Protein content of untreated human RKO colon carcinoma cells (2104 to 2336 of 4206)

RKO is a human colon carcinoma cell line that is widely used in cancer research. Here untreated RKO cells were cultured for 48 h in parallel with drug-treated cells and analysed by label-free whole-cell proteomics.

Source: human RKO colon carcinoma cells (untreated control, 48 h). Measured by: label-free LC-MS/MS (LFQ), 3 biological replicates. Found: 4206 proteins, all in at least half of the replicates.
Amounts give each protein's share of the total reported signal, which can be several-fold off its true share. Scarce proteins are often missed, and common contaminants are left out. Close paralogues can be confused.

Symbol	Name	Abundance (ppm)	Detected in
EIF2B5	Translation initiation factor eIF2B subunit epsilon	38	3/3
XAB2	Pre-mRNA-splicing factor SYF1	38	3/3
TRMT1	tRNA (guanine(26)-N(2))-dimethyltransferase	38	3/3
UTP6	U3 small nucleolar RNA-associated protein 6 homolog	38	3/3
SCPEP1	Retinoid-inducible serine carboxypeptidase	38	3/3
MRPL9	Large ribosomal subunit protein bL9m	38	3/3
BAIAP2	BAR/IMD domain-containing adapter protein 2	38	3/3
TOMM20	Mitochondrial import receptor subunit TOM20 homolog	38	3/3
SF3B4	Splicing factor 3B subunit 4	37	3/3
STUB1	E3 ubiquitin-protein ligase CHIP	37	3/3
ALDH3A2	Aldehyde dehydrogenase family 3 member A2	37	3/3
NXN	Nucleoredoxin	37	3/3
CFAP298	Cilia- and flagella-associated protein 298	37	3/3
ARF4	ADP-ribosylation factor 4	37	3/3
CAPN1	Calpain-1 catalytic subunit	37	3/3
PPP1R10	Serine/threonine-protein phosphatase 1 regulatory subunit 10	37	3/3
GPAM	Glycerol-3-phosphate acyltransferase 1, mitochondrial	37	2/3
NKRF	NF-kappa-B-repressing factor	37	3/3
RABL6	Rab-like protein 6	37	3/3
EXOSC2	Exosome complex component RRP4	37	3/3
HTATSF1	17S U2 SnRNP complex component HTATSF1	37	3/3
TAP1	Antigen peptide transporter 1	37	3/3
RTF2	Replication termination factor 2	37	3/3
DDI2	Protein DDI1 homolog 2	37	3/3
CCN1	CCN family member 1	37	3/3
PAF1	RNA polymerase II-associated factor 1 homolog	37	3/3
DNAJC11	DnaJ homolog subfamily C member 11	37	3/3
SNX12	Sorting nexin-12	37	3/3
CGAS	Cyclic GMP-AMP synthase	37	3/3
SHTN1	Shootin-1	37	3/3
GTF2E2	Transcription initiation factor IIE subunit beta	37	3/3
GOLM1	Golgi membrane protein 1	37	3/3
RPS6KA1	Ribosomal protein S6 kinase alpha-1	37	3/3
STX3	Syntaxin-3	37	3/3
WASF2	Actin-binding protein WASF2	37	3/3
TMF1	TATA element modulatory factor	37	3/3
SCAMP1	Secretory carrier-associated membrane protein 1	37	3/3
ATP6V1F	V-type proton ATPase subunit F	37	3/3
ZNHIT2	Zinc finger HIT domain-containing protein 2	37	3/3
ATP5ME	ATP synthase F(0) complex subunit e, mitochondrial	37	3/3
SLC25A1	Tricarboxylate transport protein, mitochondrial	36	3/3
NELFCD	Negative elongation factor C/D	36	3/3
DCLK1	Serine/threonine-protein kinase DCLK1	36	3/3
ERCC6L	DNA excision repair protein ERCC-6-like	36	3/3
GAK	Cyclin-G-associated kinase	36	3/3
TIMM17A	Mitochondrial import inner membrane translocase subunit Tim17-A	36	3/3
NUP35	Nucleoporin NUP35	36	3/3
NSDHL	Sterol-4-alpha-carboxylate 3-dehydrogenase, decarboxylating	36	3/3
ATAD1	Outer mitochondrial transmembrane helix translocase	36	3/3
RPAP3	RNA polymerase II-associated protein 3	36	3/3
RING1	E3 ubiquitin-protein ligase RING1	36	3/3
NCAPH2	Condensin-2 complex subunit H2	36	3/3
ISG15	Ubiquitin-like protein ISG15	36	3/3
SDF2L1	Stromal cell-derived factor 2-like protein 1	36	3/3
IDH3G	Isocitrate dehydrogenase [NAD] subunit gamma, mitochondrial	36	3/3
LRWD1	Leucine-rich repeat and WD repeat-containing protein 1	36	3/3
RTF1	RNA polymerase-associated protein RTF1 homolog	36	3/3
POLR2E	DNA-directed RNA polymerases I, II, and III subunit RPABC1	36	3/3
SLC2A1	Solute carrier family 2, facilitated glucose transporter member 1	36	3/3
MFAP1	Microfibrillar-associated protein 1	36	3/3
CHMP2A	Charged multivesicular body protein 2a	36	3/3
M6PR	Cation-dependent mannose-6-phosphate receptor	36	3/3
MRPS31	Small ribosomal subunit protein mS31	36	3/3
DYNLL2	Dynein light chain 2, cytoplasmic	36	3/3
ARHGAP29	Rho GTPase-activating protein 29	36	3/3
ECSIT	Evolutionarily conserved signaling intermediate in Toll pathway, mitochondrial	36	3/3
GRIPAP1	GRIP1-associated protein 1	36	3/3
ADISSP	Adipose-secreted signaling protein	36	3/3
TM9SF3	Transmembrane 9 superfamily member 3	36	3/3
VPS45	Vacuolar protein sorting-associated protein 45	36	3/3
HMGN1	Non-histone chromosomal protein HMG-14	35	3/3
RABGGTB	Geranylgeranyl transferase type-2 subunit beta	35	3/3
MRPS7	Small ribosomal subunit protein uS7m	35	3/3
GLTP	Glycolipid transfer protein	35	3/3
RABEP1	Rab GTPase-binding effector protein 1	35	3/3
CIAO1	Probable cytosolic iron-sulfur protein assembly protein CIAO1	35	3/3
NUDT1	Oxidized purine nucleoside triphosphate hydrolase	35	3/3
STXBP3	Syntaxin-binding protein 3	35	3/3
TIMM50	Mitochondrial import inner membrane translocase subunit TIM50	35	3/3
ZNF622	Cytoplasmic 60S subunit biogenesis factor ZNF622	35	3/3
SMARCB1	SWI/SNF-related matrix-associated actin-dependent regulator of chromatin subfamily B member 1	35	3/3
SLC35A4	SLC35A4 upstream open reading frame protein	35	3/3
SCCPDH	Saccharopine dehydrogenase-like oxidoreductase	35	3/3
STK4	Serine/threonine-protein kinase 4	35	3/3
PRKAA1	5'-AMP-activated protein kinase catalytic subunit alpha-1	35	3/3
MST1R	Macrophage-stimulating protein receptor	35	3/3
HCCS	Holocytochrome c-type synthase	35	3/3
GNA11	Guanine nucleotide-binding protein subunit alpha-11	35	3/3
PRKCD	Protein kinase C delta type	35	3/3
BTAF1	TATA-binding protein-associated factor 172	35	3/3
NCOA5	Nuclear receptor coactivator 5	35	3/3
PCYT1A	Choline-phosphate cytidylyltransferase A	35	3/3
PRTFDC1	Phosphoribosyltransferase domain-containing protein 1	35	3/3
TUBB6	Tubulin beta-6 chain	35	2/3
SNX9	Sorting nexin-9	35	3/3
GSTK1	Glutathione S-transferase kappa 1	35	3/3
AARS2	Alanine--tRNA ligase, mitochondrial	35	3/3
ARFGAP2	ADP-ribosylation factor GTPase-activating protein 2	35	3/3
ABCD3	ATP-binding cassette sub-family D member 3	35	3/3
FAHD1	Oxaloacetate tautomerase FAHD1, mitochondrial	35	3/3
COPS7B	COP9 signalosome complex subunit 7b	34	3/3
CC2D1A	Coiled-coil and C2 domain-containing protein 1A	34	3/3
TBCE	Tubulin-specific chaperone E	34	3/3
ARL1	ADP-ribosylation factor-like protein 1	34	3/3
SPATS2L	SPATS2-like protein	34	3/3
DHX16	Pre-mRNA-splicing factor ATP-dependent RNA helicase DHX16	34	3/3
MRPS17	Small ribosomal subunit protein uS17m	34	3/3
AASDHPPT	L-aminoadipate-semialdehyde dehydrogenase-phosphopantetheinyl transferase	34	3/3
NDUFA2	NADH dehydrogenase [ubiquinone] 1 alpha subcomplex subunit 2	34	3/3
TBC1D15	TBC1 domain family member 15	34	3/3
GBE1	1,4-alpha-glucan-branching enzyme	34	3/3
FPGS	Folylpolyglutamate synthase, mitochondrial	34	3/3
JMJD6	Bifunctional arginine demethylase and lysyl-hydroxylase JMJD6	34	3/3
THBS1	Thrombospondin-1	34	3/3
MRPL11	Large ribosomal subunit protein uL11m	34	3/3
LRSAM1	E3 ubiquitin-protein ligase LRSAM1	34	3/3
RMDN1	Regulator of microtubule dynamics protein 1	34	3/3
SLC25A11	Mitochondrial 2-oxoglutarate/malate carrier protein	34	3/3
PATL1	Protein PAT1 homolog 1	34	3/3
RTKN	Rhotekin	34	3/3
CTSB	Cathepsin B	34	3/3
SMARCE1	SWI/SNF-related matrix-associated actin-dependent regulator of chromatin subfamily E member 1	34	3/3
DIMT1	Dimethyladenosine transferase	34	3/3
NDUFB6	NADH dehydrogenase [ubiquinone] 1 beta subcomplex subunit 6	34	3/3
RABGAP1	Rab GTPase-activating protein 1	34	3/3
LUZP1	Leucine zipper protein 1	34	3/3
PTPN23	Tyrosine-protein phosphatase non-receptor type 23	34	3/3
ARMC6	Armadillo repeat-containing protein 6	34	3/3
MFF	Mitochondrial fission factor	34	3/3
BUB1B	Mitotic checkpoint serine/threonine-protein kinase BUB1 beta	33	3/3
MMUT	Methylmalonyl-CoA mutase, mitochondrial	33	3/3
RRP9	U3 small nucleolar RNA-interacting protein 2	33	3/3
AP3B1	AP-3 complex subunit beta-1	33	3/3
POLDIP2	Polymerase delta-interacting protein 2	33	3/3
RALB	Ras-related protein Ral-B	33	3/3
MSI1	RNA-binding protein Musashi homolog 1	33	3/3
EPB41	Protein 4.1	33	3/3
CRLF3	Cytokine receptor-like factor 3	33	3/3
PPM1F	Protein phosphatase 1F	33	3/3
GATAD2B	Transcriptional repressor p66-beta	33	3/3
RPA2	Replication protein A 32 kDa subunit	33	3/3
MT-ATP8	ATP synthase F(0) complex subunit 8	33	3/3
MTX2	Metaxin-2	33	3/3
CTH	Cystathionine gamma-lyase	33	3/3
LZTFL1	Leucine zipper transcription factor-like protein 1	33	3/3
AKAP8	A-kinase anchor protein 8	33	3/3
NDUFB9	NADH dehydrogenase [ubiquinone] 1 beta subcomplex subunit 9	33	3/3
LMO7	LIM domain only protein 7	33	3/3
MRPS2	Small ribosomal subunit protein uS2m	33	3/3
RACGAP1	Rac GTPase-activating protein 1	33	3/3
CWC27	Spliceosome-associated protein CWC27 homolog	33	3/3
EFL1	Elongation factor-like GTPase 1	33	3/3
MEPCE	7SK snRNA methylphosphate capping enzyme	33	3/3
MGST1	Microsomal glutathione S-transferase 1	33	3/3
GEMIN4	Gem-associated protein 4	33	3/3
THOC3	THO complex subunit 3	32	3/3
SLC25A6	ADP/ATP translocase 3	32	3/3
SUGP2	SURP and G-patch domain-containing protein 2	32	3/3
STAU2	Double-stranded RNA-binding protein Staufen homolog 2	32	3/3
RBM22	Pre-mRNA-splicing factor RBM22	32	3/3
EIF2B4	Translation initiation factor eIF2B subunit delta	32	3/3
RHOT2	Mitochondrial Rho GTPase 2	32	3/3
TATDN1	Deoxyribonuclease TATDN1	32	3/3
VAMP2	Vesicle-associated membrane protein 2	32	3/3
DDX41	Probable ATP-dependent RNA helicase DDX41	32	3/3
RAB5A	Ras-related protein Rab-5A	32	3/3
FHL2	Four and a half LIM domains protein 2	32	3/3
MRPL15	Large ribosomal subunit protein uL15m	32	3/3
SMARCD2	SWI/SNF-related matrix-associated actin-dependent regulator of chromatin subfamily D member 2	32	3/3
LYN	Tyrosine-protein kinase Lyn	32	3/3
TERF2IP	Telomeric repeat-binding factor 2-interacting protein 1	32	3/3
SPAG5	Sperm-associated antigen 5	32	3/3
ADI1	Acireductone dioxygenase	32	3/3
ARPC1A	Actin-related protein 2/3 complex subunit 1A	32	3/3
SUZ12	Polycomb protein SUZ12	32	3/3
MRPL4	Large ribosomal subunit protein uL4m	32	3/3
FERMT1	Fermitin family homolog 1	32	3/3
NDUFB4	NADH dehydrogenase [ubiquinone] 1 beta subcomplex subunit 4	32	3/3
FKBP2	Peptidyl-prolyl cis-trans isomerase FKBP2	32	3/3
FOXK1	Forkhead box protein K1	32	3/3
GCAT	2-amino-3-ketobutyrate coenzyme A ligase, mitochondrial	32	3/3
HERC2	E3 ubiquitin-protein ligase HERC2	32	2/3
SEC24B	Protein transport protein Sec24B	32	3/3
AP2A2	AP-2 complex subunit alpha-2	32	3/3
RPIA	Ribose-5-phosphate isomerase	32	3/3
ATP13A1	Endoplasmic reticulum transmembrane helix translocase	32	3/3
ATXN2	Ataxin-2	32	3/3
NUP37	Nucleoporin Nup37	32	3/3
SSNA1	Microtubule nucleation factor SSNA1	32	3/3
VWA8	von Willebrand factor A domain-containing protein 8	31	3/3
ACADS	Short-chain specific acyl-CoA dehydrogenase, mitochondrial	31	3/3
ZNF598	E3 ubiquitin-protein ligase ZNF598	31	3/3
PALLD	Palladin	31	3/3
SLC27A4	Long-chain fatty acid transport protein 4	31	3/3
TTI1	TELO2-interacting protein 1 homolog	31	3/3
LSM14A	Protein LSM14 homolog A	31	3/3
CYB5R1	NADH-cytochrome b5 reductase 1	31	3/3
KIFBP	KIF-binding protein	31	3/3
INTS9	Integrator complex subunit 9	31	3/3
LDLR	Low-density lipoprotein receptor	31	3/3
CORO1A	Coronin-1A	31	3/3
ARHGEF16	Rho guanine nucleotide exchange factor 16	31	3/3
PM20D2	Xaa-Arg dipeptidase	31	3/3
PITPNA	Phosphatidylinositol transfer protein alpha isoform	31	3/3
PARP14	Protein mono-ADP-ribosyltransferase PARP14	31	3/3
IVNS1ABP	Influenza virus NS1A-binding protein	31	3/3
C2CD2L	Phospholipid transfer protein C2CD2L	31	2/3
RNF114	E3 ubiquitin-protein ligase RNF114	31	3/3
MRPL43	Large ribosomal subunit protein mL43	31	3/3
AIFM2	Ferroptosis suppressor protein 1	31	3/3
TONSL	Tonsoku-like protein	31	3/3
TOMM6	Mitochondrial import receptor subunit TOM6 homolog	31	3/3
CD2BP2	CD2 antigen cytoplasmic tail-binding protein 2	31	3/3
STX4	Syntaxin-4	31	3/3
COA7	Cytochrome c oxidase assembly factor 7	31	3/3
CZIB	CXXC motif containing zinc binding protein	31	3/3
TFIP11	Tuftelin-interacting protein 11	31	3/3
UBE2Z	Ubiquitin-conjugating enzyme E2 Z	31	3/3
UBL4A	Ubiquitin-like protein 4A	31	3/3
NFU1	NFU1 iron-sulfur cluster scaffold homolog, mitochondrial	31	3/3
RAP2C	Ras-related protein Rap-2c	31	3/3
RIDA	2-iminobutanoate/2-iminopropanoate deaminase	31	3/3
VAC14	Protein VAC14 homolog	31	3/3
APPL1	DCC-interacting protein 13-alpha	31	3/3
NFS1	Cysteine desulfurase	31	3/3
CHMP1A	Charged multivesicular body protein 1a	31	3/3
TFB2M	Dimethyladenosine transferase 2, mitochondrial	31	3/3
UBE3A	Ubiquitin-protein ligase E3A	31	3/3
ZMYM4	Zinc finger MYM-type protein 4	31	3/3
MESD	LRP chaperone MESD	30	3/3
STK10	Serine/threonine-protein kinase 10	30	3/3
FAH	Fumarylacetoacetase	30	3/3
PALM2AKAP2	PALM2-AKAP2 fusion protein	30	3/3